SAUSA300_0790 – Putative arsenate reductase in Staphylococcus aureus [A0A0H2XJ60]

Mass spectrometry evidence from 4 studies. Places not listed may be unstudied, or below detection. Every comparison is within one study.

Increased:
- Staphylococcus aureus USA300 LAC wild-type cells grown in TSB | 500 µM 2,2-dipyridyl (6 h) vs untreated | 1.8x (n=3)
- Staphylococcus aureus USA300 Lac (JE2) cells | 6 µM L15 (5 h) vs DMSO | 1.5x (n=4)
- cells of Staphylococcus aureus USA300 LAC grown in TSB | 16 h vs 3 h of growth | 2.2x (n=4)
- secreted proteins from Staphylococcus aureus USA300 LAC cultures grown in TSB | 16 h vs 3 h of growth | 2.6x (n=4)

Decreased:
- Staphylococcus aureus JE2 (MRSA) cultures grown on agar | growth in milk vs growth on BHI | 7.1x (n=5)
- Staphylococcus aureus JE2 (MRSA) cultures grown on agar | growth in milk vs growth on bovine serum | 5.5x (n=5)